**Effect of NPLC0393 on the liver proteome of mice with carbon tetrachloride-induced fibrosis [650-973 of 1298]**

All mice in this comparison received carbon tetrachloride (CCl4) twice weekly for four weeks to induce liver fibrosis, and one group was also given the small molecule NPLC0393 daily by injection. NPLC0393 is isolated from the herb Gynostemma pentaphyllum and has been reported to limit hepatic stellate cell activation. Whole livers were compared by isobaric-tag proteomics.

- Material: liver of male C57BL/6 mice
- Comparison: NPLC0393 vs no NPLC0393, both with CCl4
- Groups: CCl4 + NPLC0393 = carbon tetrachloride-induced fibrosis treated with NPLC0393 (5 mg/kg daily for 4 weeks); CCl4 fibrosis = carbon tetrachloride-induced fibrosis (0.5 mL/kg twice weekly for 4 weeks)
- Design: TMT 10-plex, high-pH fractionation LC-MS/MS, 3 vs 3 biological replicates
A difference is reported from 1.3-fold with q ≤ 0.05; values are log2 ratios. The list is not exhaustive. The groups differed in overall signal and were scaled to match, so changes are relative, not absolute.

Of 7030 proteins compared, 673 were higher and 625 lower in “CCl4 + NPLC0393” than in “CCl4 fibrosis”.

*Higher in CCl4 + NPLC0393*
BAG family molecular chaperone regulator 4 (Bag4): +0.6, 3/3 agree; Probable gluconokinase (Idnk): +0.6, 3/3 agree; Polymeric immunoglobulin receptor (Pigr): +0.6, 3/3 agree; Pyrethroid hydrolase Ces2a (Ces2a): +0.6, 3/3 agree; 4-hydroxyphenylpyruvate dioxygenase (Hpd): +0.6, 3/3 agree; Cytochrome P450 2C40 (Cyp2c40): +0.5, 3/3 agree; Pleckstrin homology-like domain family A member 1 (Phlda1): +0.5, 3/3 agree; Zinc transporter ZIP11 (Slc39a11): +0.5, 3/3 agree; CMRF35-like molecule 9 (Cd300lg): +0.5, 3/3 agree; Reticulophagy regulator 2 (Retreg2): +0.5, 3/3 agree; Mitochondrial antiviral-signaling protein (Mavs): +0.5, 3/3 agree; N-terminal EF-hand calcium-binding protein 1 (Necab1): +0.5, 3/3 agree; Cyclin-dependent kinase 4 inhibitor C (Cdkn2c): +0.5, 3/3 agree; Solute carrier family 22 member 27 (Slc22a27): +0.5, 3/3 agree; 3-beta-hydroxysteroid-Delta(8),Delta(7)-isomerase (Ebp): +0.5, 3/3 agree; UPF0449 protein C19orf25 homolog (Q9D7E4): +0.5, 3/3 agree; Cytochrome c oxidase subunit 7B, mitochondrial (Cox7b): +0.5, 3/3 agree; ATP-binding cassette sub-family B member 10, mitochondrial (Abcb10): +0.5, 3/3 agree; BRISC and BRCA1-A complex member 2 (Babam2): +0.5, 3/3 agree; Non-lysosomal glucosylceramidase (Gba2): +0.5, 3/3 agree; 1,4-alpha-glucan-branching enzyme (Gbe1): +0.5, 3/3 agree; Cytochrome c oxidase subunit 5A, mitochondrial (Cox5a): +0.5, 3/3 agree; Prostaglandin reductase-3 (Ptgr3): +0.5, 3/3 agree; Beta-chimaerin (Chn2): +0.5, 3/3 agree; Multidrug and toxin extrusion protein 1 (Slc47a1): +0.5, 3/3 agree; Membrane progesterone receptor epsilon (Paqr9): +0.5, 3/3 agree.
Adrenodoxin, mitochondrial (Fdx1): +0.5, 3/3 agree; Aspartate aminotransferase, cytoplasmic (Got1): +0.5, 3/3 agree; Probable JmjC domain-containing histone demethylation protein 2C (Jmjd1c): +0.5, 3/3 agree; Protein MTSS 1 (Mtss1): +0.5, 3/3 agree; Mitochondrial import inner membrane translocase subunit TIM50 (Timm50): +0.5, 3/3 agree; Mitochondrial fission process protein 1 (Mtfp1): +0.5, 3/3 agree; Protein disulfide-isomerase A5 (Pdia5): +0.5, 3/3 agree; 3-hydroxyisobutyryl-CoA hydrolase, mitochondrial (Hibch): +0.5, 3/3 agree; Oxaloacetate tautomerase FAHD1, mitochondrial (Fahd1): +0.5, 3/3 agree; Ribonuclease T2-B (Rnaset2b/Rnaset2a): +0.5, 3/3 agree; Large ribosomal subunit protein uL23m (Mrpl23): +0.5, 3/3 agree; Calcium/manganese antiporter SLC30A10 (Slc30a10): +0.5, 3/3 agree; Sulfotransferase 1C2 (Sult1c2): +0.5, 3/3 agree; Low density lipoprotein receptor adapter protein 1 (Ldlrap1): +0.5, 3/3 agree; Katanin p60 ATPase-containing subunit A1 (Katna1): +0.5, 3/3 agree; (3R)-3-hydroxyacyl-CoA dehydrogenase (Hsd17b8): +0.5, 3/3 agree; Dimethylglycine dehydrogenase, mitochondrial (Dmgdh): +0.5, 3/3 agree; Lipoamide acyltransferase component of branched-chain alpha-keto acid dehydrogenase complex, mitochondrial (Dbt): +0.5, 3/3 agree; Protein PAXX (Paxx): +0.5, 3/3 agree; Fatty acid synthase (Fasn): +0.5, 3/3 agree; Myogenesis-regulating glycosidase (Myorg): +0.5, 3/3 agree; Aldehyde dehydrogenase, mitochondrial (Aldh2): +0.5, 3/3 agree; Kynurenine 3-monooxygenase (Kmo): +0.5, 3/3 agree; Phenylalanine-4-hydroxylase (Pah): +0.5, 3/3 agree; Maleylacetoacetate isomerase (Gstz1): +0.5, 3/3 agree; Neuferricin (Cyb5d2): +0.5, 3/3 agree.
Sodium- and chloride-dependent GABA transporter 2 (Slc6a13): +0.5, 3/3 agree; Ribosomal protein S6 kinase beta-2 (Rps6kb2): +0.5, 3/3 agree; Growth factor receptor-bound protein 7 (Grb7): +0.5, 3/3 agree; Carbohydrate-responsive element-binding protein (Mlxipl): +0.5, 3/3 agree; Short/branched chain specific acyl-CoA dehydrogenase, mitochondrial (Acadsb): +0.5, 3/3 agree; Uncharacterized protein C6orf132 homolog (Q91Z58): +0.5, 3/3 agree; Protein FAM210B, mitochondrial (Fam210b): +0.5, 3/3 agree; Large ribosomal subunit protein uL10m (Mrpl10): +0.5, 3/3 agree; Ephexin-1 (Ngef): +0.5, 3/3 agree; Plasma kallikrein (Klkb1): +0.5, 3/3 agree; FAS-associated death domain protein (Fadd): +0.5, 3/3 agree; Thioredoxin-dependent peroxide reductase, mitochondrial (Prdx3): +0.5, 3/3 agree; 2-oxo-4-hydroxy-4-carboxy-5-ureidoimidazoline decarboxylase (Urad): +0.5, 3/3 agree; Aspartate dehydrogenase domain-containing protein (Aspdh): +0.5, 3/3 agree; NAD kinase 2, mitochondrial (Nadk2): +0.5, 3/3 agree; SEC14-like protein 2 (Sec14l2): +0.5, 3/3 agree; E3 ubiquitin-protein ligase HERC2 (Herc2): +0.5, 3/3 agree; Aconitate hydratase, mitochondrial (Aco2): +0.5, 3/3 agree; Ubiquinone biosynthesis monooxygenase COQ6, mitochondrial (Coq6): +0.5, 3/3 agree; Transcriptional regulator Kaiso (Zbtb33): +0.5, 3/3 agree; Peroxisomal sarcosine oxidase (Pipox): +0.5, 3/3 agree; Delta-aminolevulinic acid dehydratase (Alad): +0.5, 3/3 agree; Fumarylacetoacetase (Fah): +0.5, 3/3 agree; Putative protein-lysine deacylase ABHD14B (Abhd14b): +0.5, 3/3 agree; Nonsense-mediated mRNA decay factor SMG9 (Smg9): +0.5, 3/3 agree; Alcohol dehydrogenase class-3 (Adh5): +0.5, 3/3 agree.
Acylcarnitine hydrolase (Ces2c): +0.5, 3/3 agree; ATP-binding cassette sub-family C member 6 (Abcc6): +0.5, 3/3 agree; Medium-chain acyl-CoA ligase ACSF2, mitochondrial (Acsf2): +0.5, 3/3 agree; Kynurenine--oxoglutarate transaminase 1 (Kyat1): +0.5, 3/3 agree; S-adenosylmethionine synthase isoform type-1 (Mat1a): +0.5, 3/3 agree; Fatty-acid amide hydrolase 1 (Faah): +0.5, 3/3 agree; 3-hydroxyanthranilate 3,4-dioxygenase (Haao): +0.5, 3/3 agree; Protein SCO1 homolog, mitochondrial (Sco1): +0.5, 3/3 agree; Oxidoreductase-like domain-containing protein 1 (Oxld1): +0.5, 3/3 agree; Large ribosomal subunit protein eL38 (Rpl38): +0.5, 3/3 agree; N-acetylmuramoyl-L-alanine amidase (Pglyrp2): +0.5, 3/3 agree; Ankyrin repeat and BTB/POZ domain-containing protein 2 (Abtb2): +0.5, 3/3 agree; Cytochrome b5 type B (Cyb5b): +0.5, 3/3 agree; Calmin (Clmn): +0.5, 3/3 agree; Cytidine monophosphate-N-acetylneuraminic acid hydroxylase (Cmah): +0.5, 3/3 agree; PDZ domain-containing protein MAGIX (Magix): +0.5, 3/3 agree; Solute carrier family 25 member 16 (Slc25a16): +0.5, 3/3 agree; Bleomycin hydrolase (Blmh): +0.5, 3/3 agree; RWD domain-containing protein 4 (Rwdd4): +0.5, 3/3 agree; Dihydropyrimidinase (Dpys): +0.5, 3/3 agree; Delta(14)-sterol reductase TM7SF2 (Tm7sf2): +0.5, 3/3 agree; Lecithin retinol acyltransferase (Lrat): +0.5, 3/3 agree; Pseudokinase FAM20A (Fam20a): +0.5, 3/3 agree; Surfeit locus protein 4 (Surf4): +0.5, 3/3 agree; TOX high mobility group box family member 4 (Tox4): +0.5, 3/3 agree; JmjC domain-containing protein 8 (Jmjd8): +0.5, 3/3 agree.
Dipeptidyl peptidase 4 (Dpp4): +0.5, 3/3 agree; m-AAA protease-interacting protein 1, mitochondrial (Maip1): +0.5, 3/3 agree; Hepatocyte growth factor receptor (Met): +0.5, 3/3 agree; Serine hydroxymethyltransferase, cytosolic (Shmt1): +0.5, 3/3 agree; Secernin-2 (Scrn2): +0.5, 3/3 agree; Haloacid dehalogenase-like hydrolase domain-containing 5 (Hdhd5): +0.5, 3/3 agree; L-serine dehydratase/L-threonine deaminase (Sds): +0.5, 3/3 agree; Coagulation factor IX (F9): +0.5, 3/3 agree; Tetratricopeptide repeat protein 19, mitochondrial (Ttc19): +0.5, 3/3 agree; Complex I assembly factor TMEM126B, mitochondrial (Tmem126b): +0.5, 3/3 agree; Hexokinase-4 (Gck): +0.5, 3/3 agree; 5-hydroxyisourate hydrolase (Urah): +0.5, 3/3 agree; Serine hydrolase RBBP9 (Rbbp9): +0.5, 3/3 agree; Transcription elongation factor, mitochondrial (Tefm): +0.5, 3/3 agree; 1-phosphatidylinositol 4,5-bisphosphate phosphodiesterase eta-1 (Plch1): +0.5, 3/3 agree; WD repeat-containing protein 37 (Wdr37): +0.5, 3/3 agree; Serine protease hepsin (Hpn): +0.5, 3/3 agree; Methylmalonate-semialdehyde/malonate-semialdehyde dehydrogenase [acylating], mitochondrial (Aldh6a1): +0.5, 3/3 agree; Death-associated protein kinase 1 (Dapk1): +0.5, 3/3 agree; Parathyroid hormone/parathyroid hormone-related peptide receptor (Pth1r): +0.5, 3/3 agree; Protein S100-A13 (S100a13): +0.5, 3/3 agree; Pyridoxal kinase (Pdxk): +0.5, 3/3 agree; Proteasome activator complex subunit 2 (Psme2): +0.5, 3/3 agree; Zinc finger protein 787 (Znf787): +0.5, 3/3 agree; StAR-related lipid transfer protein 4 (Stard4): +0.5, 3/3 agree; Protein CEBPZOS (Cebpzos): +0.5, 3/3 agree.
Antigen-presenting glycoprotein CD1d2 (Cd1d2/Cd1d1): +0.5, 3/3 agree; Mitochondrial chaperone BCS1 (Bcs1l): +0.5, 3/3 agree; Torsin-1A-interacting protein 2 (Tor1aip2): +0.5, 3/3 agree; Sedoheptulokinase (Shpk): +0.5, 3/3 agree; Large ribosomal subunit protein mL44 (Mrpl44): +0.5, 3/3 agree; EPM2A-interacting protein 1 (Epm2aip1): +0.5, 3/3 agree; Signal peptidase complex subunit 3 (Spcs3): +0.5, 3/3 agree; Ornithine transcarbamylase, mitochondrial (Otc): +0.5, 3/3 agree; Histidine-rich glycoprotein (Hrg): +0.5, 3/3 agree; 1-phosphatidylinositol 4,5-bisphosphate phosphodiesterase delta-1 (Plcd1): +0.5, 3/3 agree; Eukaryotic translation initiation factor 1A (Eif1a): +0.5, 3/3 agree; General transcription factor IIH subunit 1 (Gtf2h1): +0.5, 3/3 agree; Ubiquitin-conjugating enzyme E2 L3 (Ube2l3): +0.5, 3/3 agree; Arylacetamide deacetylase (Aadac): +0.5, 3/3 agree; Acireductone dioxygenase (Adi1): +0.5, 3/3 agree; Deoxyribose-phosphate aldolase (Dera): +0.5, 3/3 agree; Transmembrane protein 19 (Tmem19): +0.5, 3/3 agree; Ferrochelatase, mitochondrial (Fech): +0.5, 3/3 agree; Tetratricopeptide repeat protein 36 (Ttc36): +0.5, 3/3 agree; Galactose mutarotase (Galm): +0.5, 3/3 agree; Lysosomal protective protein (Ctsa): +0.5, 3/3 agree; DNA polymerase subunit gamma-1 (Polg): +0.5, 3/3 agree; TM2 domain-containing protein 3 (Tm2d3): +0.5, 3/3 agree; 3-ketoacyl-CoA thiolase B, peroxisomal (Acaa1b): +0.5, 3/3 agree; UPF0598 protein C8orf82 homolog (Q8VE95): +0.5, 3/3 agree; Beta-ureidopropionase (Upb1): +0.5, 3/3 agree.
Sarcosine dehydrogenase, mitochondrial (Sardh): +0.5, 3/3 agree; Platelet-activating factor acetylhydrolase IB subunit alpha2 (Pafah1b2): +0.5, 3/3 agree; L-2-hydroxyglutarate dehydrogenase, mitochondrial (L2hgdh): +0.5, 3/3 agree; Omega-amidase NIT2 (Nit2): +0.5, 3/3 agree; Mitofusin-2 (Mfn2): +0.5, 3/3 agree; Arylamine N-acetyltransferase 2 (Nat2): +0.5, 3/3 agree; Chronophin (Pdxp): +0.5, 3/3 agree.

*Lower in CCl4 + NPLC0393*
Insulin-like growth factor-binding protein 2 (Igfbp2): -0.6, 3/3 agree; Protein S100-A6 (S100a6): -0.6, 3/3 agree; Proteasome assembly chaperone 4 (Psmg4): -0.6, 3/3 agree; Myosin-10 (Myh10): -0.6, 3/3 agree; Leupaxin (Lpxn): -0.6, 3/3 agree; Tetraspanin-31 (Tspan31): -0.5, 3/3 agree; Guanine nucleotide-binding protein G(I)/G(S)/G(O) subunit gamma-2 (Gng2): -0.5, 3/3 agree; PRKR-interacting protein 1 (Prkrip1): -0.5, 3/3 agree; Periostin (Postn): -0.5, 3/3 agree; Transcription intermediary factor 1-alpha (Trim24): -0.5, 3/3 agree; Interferon-induced transmembrane protein 3 (Ifitm3): -0.5, 3/3 agree; Cytochrome b-245 light chain (Cyba): -0.5, 3/3 agree; Serine/threonine-protein kinase DCLK1 (Dclk1): -0.5, 3/3 agree; DnaJ homolog subfamily C member 10 (Dnajc10): -0.5, 3/3 agree; CD48 antigen (Cd48): -0.5, 3/3 agree; Kunitz-type protease inhibitor 2 (Spint2): -0.5, 3/3 agree; Protein S100-A4 (S100a4): -0.5, 3/3 agree.
ADP-ribosylation factor-like protein 8A (Arl8a): -0.5, 3/3 agree; Resistin-like gamma (Retnlg): -0.5, 3/3 agree; Eosinophil peroxidase (Epx): -0.5, 3/3 agree; Adipocyte enhancer-binding protein 1 (Aebp1): -0.5, 3/3 agree; Dehydrodolichyl diphosphate synthase complex subunit Dhdds (Dhdds): -0.5, 3/3 agree; Next to BRCA1 gene 1 protein (Nbr1): -0.5, 3/3 agree; Beta,beta-carotene 15,15'-dioxygenase (Bco1): -0.5, 3/3 agree; Renin receptor (Atp6ap2): -0.5, 3/3 agree; Sulfiredoxin-1 (Srxn1): -0.5, 3/3 agree; Thymidylate synthase (Tyms): -0.5, 3/3 agree; Coiled-coil and C2 domain-containing protein 1B (Cc2d1b): -0.5, 3/3 agree; TNFAIP3-interacting protein 1 (Tnip1): -0.5, 3/3 agree; Beta-galactoside alpha-2,6-sialyltransferase 1 (St6gal1): -0.5, 3/3 agree; Apolipoprotein A-I (Apoa1): -0.5, 3/3 agree; Septin-5 (Septin5): -0.5, 3/3 agree; Alpha-protein kinase 1 (Alpk1): -0.5, 3/3 agree; CD151 antigen (Cd151): -0.5, 3/3 agree.
CDC42 small effector protein 1 (Cdc42se1): -0.5, 3/3 agree; TRAF-type zinc finger domain-containing protein 1 (Trafd1): -0.5, 3/3 agree; Cathepsin S (Ctss): -0.5, 3/3 agree; CYFIP-related Rac1 interactor B (Cyrib): -0.5, 3/3 agree; Fatty acid-binding protein, brain (Fabp7): -0.5, 3/3 agree; Ubiquitin-conjugating enzyme E2 J1 (Ube2j1): -0.5, 3/3 agree; Hexokinase-3 (Hk3): -0.5, 3/3 agree; Coiled-coil domain-containing protein 167 (Ccdc167): -0.5, 3/3 agree; PHD finger protein 20-like protein 1 (Phf20l1): -0.5, 3/3 agree; Laminin subunit alpha-1 (Lama1): -0.5, 3/3 agree; DNA polymerase delta catalytic subunit (Pold1): -0.5, 3/3 agree; Collagen alpha-1(III) chain (Col3a1): -0.5, 3/3 agree; DnaJ homolog subfamily C member 12 (Dnajc12): -0.5, 3/3 agree; Anaphase-promoting complex subunit 4 (Anapc4): -0.5, 3/3 agree; DNA mismatch repair protein Msh2 (Msh2): -0.5, 3/3 agree; Protein Niban 1 (Niban1): -0.5, 3/3 agree; Small ribosomal subunit protein eS8 (Rps8): -0.5, 3/3 agree.
Polyprenal reductase (Srd5a3): -0.5, 3/3 agree; Phosphoinositide 3-kinase adapter protein 1 (Pik3ap1): -0.5, 3/3 agree; Disheveled-associated activator of morphogenesis 2 (Daam2): -0.5, 3/3 agree; Myosin regulatory light chain 12B (Myl12b): -0.5, 3/3 agree; WAS/WASL-interacting protein family member 1 (Wipf1): -0.5, 3/3 agree; Prothrombin (F2): -0.5, 3/3 agree; Ezrin (Ezr): -0.5, 3/3 agree; Endophilin-A2 (Sh3gl1): -0.5, 3/3 agree; Stonin-1 (Ston1): -0.5, 3/3 agree; Unconventional myosin-Va (Myo5a): -0.5, 3/3 agree; Glycosyltransferase 8 domain-containing protein 1 (Glt8d1): -0.5, 3/3 agree; Tyrosine-protein kinase SYK (Syk): -0.5, 3/3 agree; B-cell lymphoma/leukemia 10 (Bcl10): -0.5, 3/3 agree; Golgi-associated PDZ and coiled-coil motif-containing protein (Gopc): -0.5, 3/3 agree; Type 2 phosphatidylinositol 4,5-bisphosphate 4-phosphatase (Pip4p2): -0.5, 3/3 agree; FYN-binding protein 1 (Fyb1): -0.5, 3/3 agree; Nuclear nucleic acid-binding protein C1D (C1d): -0.5, 3/3 agree.
Myosin-9 (Myh9): -0.5, 3/3 agree; E3 ubiquitin-protein ligase RNF181 (Rnf181): -0.5, 3/3 agree; Septin-7 (Septin7): -0.5, 3/3 agree; RNA-binding protein FUS (Fus): -0.5, 3/3 agree; Sodium-dependent phosphate transporter 1 (Slc20a1): -0.5, 3/3 agree; Serotransferrin (Tf): -0.5, 3/3 agree; Vitamin D-binding protein (Gc): -0.5, 3/3 agree; Pyruvate kinase PKM (Pkm): -0.5, 3/3 agree; Carbonyl reductase [NADPH] 3 (Cbr3): -0.5, 3/3 agree; Pleckstrin homology domain-containing family O member 2 (Plekho2): -0.5, 3/3 agree; Glycolipid transfer protein (Gltp): -0.5, 3/3 agree; Histone-lysine N-methyltransferase 2D (Kmt2d): -0.5, 3/3 agree; Ran-specific GTPase-activating protein (Ranbp1): -0.5, 3/3 agree; Retinol-binding protein 1 (Rbp1): -0.5, 3/3 agree; GDP-fucose protein O-fucosyltransferase 4 (Fut11): -0.5, 3/3 agree; ATP-dependent 6-phosphofructokinase, platelet type (Pfkp): -0.5, 3/3 agree; Soluble calcium-activated nucleotidase 1 (Cant1): -0.5, 3/3 agree.
Tax1-binding protein 3 (Tax1bp3): -0.5, 3/3 agree; Interleukin-1 receptor-associated kinase 1 (Irak1): -0.5, 3/3 agree; Serine/threonine-protein kinase RIO1 (Riok1): -0.5, 3/3 agree; Complement C1q subcomponent subunit A (C1qa): -0.5, 3/3 agree; Calcium/calmodulin-dependent protein kinase type 1 (Camk1): -0.5, 3/3 agree; Interferon-activable protein 204 (Ifi204): -0.5, 3/3 agree; Serine palmitoyltransferase 2 (Sptlc2): -0.5, 3/3 agree; Inosine-5'-monophosphate dehydrogenase 2 (Impdh2): -0.5, 3/3 agree; Cytospin-B (Specc1): -0.5, 3/3 agree; Zinc finger CCCH domain-containing protein 6 (Zc3h6): -0.5, 3/3 agree; Transcription regulator protein BACH1 (Bach1): -0.5, 3/3 agree; Serine/threonine-protein phosphatase PP1-gamma catalytic subunit (Ppp1cc): -0.5, 3/3 agree; Monofunctional C1-tetrahydrofolate synthase, mitochondrial (Mthfd1l): -0.5, 3/3 agree; Inositol monophosphatase 2 (Impa2): -0.5, 3/3 agree; NF-kappa-B inhibitor alpha (Nfkbia): -0.5, 3/3 agree; EGF-containing fibulin-like extracellular matrix protein 1 (Efemp1): -0.5, 3/3 agree; Pyrroline-5-carboxylate reductase 2 (Pycr2/Pycr1): -0.5, 3/3 agree.
Protein Aster-C (Gramd1c): -0.5, 3/3 agree; Complement factor B (Cfb): -0.5, 3/3 agree; Tumor protein D52 (Tpd52): -0.5, 3/3 agree; Anaphase-promoting complex subunit 2 (Anapc2): -0.5, 3/3 agree; Cadherin-1 (Cdh1): -0.5, 3/3 agree; Pleckstrin homology domain-containing family A member 1 (Plekha1): -0.5, 3/3 agree; SPARC (Sparc): -0.5, 3/3 agree; S-methylmethionine--homocysteine S-methyltransferase BHMT2 (Bhmt2): -0.5, 3/3 agree; Myeloid cell nuclear differentiation antigen-like protein (Mndal): -0.5, 3/3 agree; Macrosialin (Cd68): -0.5, 3/3 agree; Collectin-12 (Colec12): -0.5, 3/3 agree; Rho guanine nucleotide exchange factor 2 (Arhgef2): -0.5, 3/3 agree; Phosphoserine phosphatase (Psph): -0.5, 3/3 agree; Ribosomal protein S6 kinase alpha-3 (Rps6ka3): -0.5, 3/3 agree; Protein FAM185A (Fam185a): -0.5, 3/3 agree; MAP kinase-activated protein kinase 5 (Mapkapk5): -0.5, 3/3 agree; Lamina-associated polypeptide 2, isoforms alpha/zeta (Tmpo): -0.5, 3/3 agree.
Alkaline phosphatase, tissue-nonspecific isozyme (Alpl): -0.5, 3/3 agree; Protein O-GlcNAcase (Oga): -0.5, 3/3 agree; Cystatin-B (Cstb): -0.5, 3/3 agree; Matrix-remodeling-associated protein 7 (Mxra7): -0.5, 3/3 agree; Pyrin and HIN domain-containing protein 1 (Pyhin1/Ifi214): -0.5, 3/3 agree; Adhesion G protein-coupled receptor E5 (Adgre5): -0.5, 3/3 agree; Importin subunit alpha-1 (Kpna2): -0.5, 3/3 agree; Lactosylceramide alpha-2,3-sialyltransferase (St3gal5): -0.5, 3/3 agree; Spectrin alpha chain, erythrocytic 1 (Spta1): -0.5, 3/3 agree; Inactive tyrosine-protein kinase 7 (Ptk7): -0.5, 3/3 agree; Centrosomal protein of 170 kDa (Cep170): -0.5, 3/3 agree; Tumor necrosis factor alpha-induced protein 8-like protein 2 (Tnfaip8l2): -0.5, 3/3 agree; Ceruloplasmin (Cp): -0.5, 3/3 agree; YY1-associated factor 2 (Yaf2): -0.5, 3/3 agree; Bridging integrator 2 (Bin2): -0.5, 3/3 agree; SH3 domain-binding protein 1 (Sh3bp1): -0.5, 3/3 agree; Non-histone chromosomal protein HMG-17 (Hmgn2): -0.5, 3/3 agree.
Prolyl 4-hydroxylase subunit alpha-1 (P4ha1): -0.5, 3/3 agree; Sterile alpha motif domain-containing protein 9-like (Samd9l): -0.5, 3/3 agree; cAMP-regulated phosphoprotein 19 (Arpp19): -0.5, 3/3 agree; Cytohesin-4 (Cyth4): -0.5, 3/3 agree; Protein wntless homolog (Wls): -0.5, 3/3 agree; Phosphatidylcholine translocator ABCB4 (Abcb4): -0.5, 3/3 agree; Histone H1.5 (H1-5): -0.5, 3/3 agree; Lymphocyte-specific protein 1 (Lsp1): -0.5, 3/3 agree; Twisted gastrulation protein homolog 1 (Twsg1): -0.5, 3/3 agree; EH domain-containing protein 4 (Ehd4): -0.5, 3/3 agree; Myosin light chain kinase, smooth muscle (Mylk): -0.5, 3/3 agree; Centrosomal protein of 41 kDa (Cep41): -0.5, 3/3 agree; 28S rRNA (uridine-N(3))-methyltransferase (Spout1): -0.5, 3/3 agree; UPF0690 protein C1orf52 homolog (Q9CWU4): -0.4, 3/3 agree; Serine/threonine-protein kinase 10 (Stk10): -0.4, 3/3 agree; Ankyrin-1 (Ank1): -0.4, 3/3 agree; ER degradation-enhancing alpha-mannosidase-like protein 1 (Edem1): -0.4, 3/3 agree.
DNA polymerase delta subunit 2 (Pold2): -0.4, 3/3 agree; Receptor-type tyrosine-protein phosphatase C (Ptprc): -0.4, 3/3 agree; Sulfhydryl oxidase 1 (Qsox1): -0.4, 3/3 agree; Gap junction beta-2 protein (Gjb2): -0.4, 3/3 agree; Coagulation factor V (F5): -0.4, 3/3 agree; Uncharacterized protein C1orf198 homolog (Q8C3W1): -0.4, 3/3 agree; Protein RCC2 (Rcc2): -0.4, 3/3 agree; Golgi apparatus protein 1 (Glg1): -0.4, 3/3 agree.